**Caenorhabditis elegans Major facilitator superfamily (MFS) profile domain-containing protein (CELE_T08B1.1)**

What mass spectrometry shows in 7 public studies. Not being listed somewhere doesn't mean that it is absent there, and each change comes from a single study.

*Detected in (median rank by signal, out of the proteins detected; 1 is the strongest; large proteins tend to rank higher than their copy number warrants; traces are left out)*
intestine	no. 770 of 2100 (1 study)
whole body	no. 2500 of 5100 (4 studies, 1700 to 3100)
whole organism	no. 2900 of 5300 (1 study)

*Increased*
insoluble protein aggregates from Caenorhabditis elegans | day 6 vs day 0, wild type | 1.7× (n=3)

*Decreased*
whole adult C. elegans worms | day 5 vs day 1 of adulthood, wild type | 1.9× (n=4)
whole adult C. elegans worms | day 15 vs day 1 of adulthood, wild type | 1.5× (n=4)

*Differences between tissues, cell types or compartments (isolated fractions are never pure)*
Caenorhabditis elegans | gonad vs intestine, single-worm tissue | quantified only in intestine, 1 worm (n=6)
Caenorhabditis elegans | gonad vs intestine, tissue pooled from five worms | quantified only in intestine, 5 worms (n=4)
Caenorhabditis elegans | gonad vs intestine | quantified only in intestine (n=3)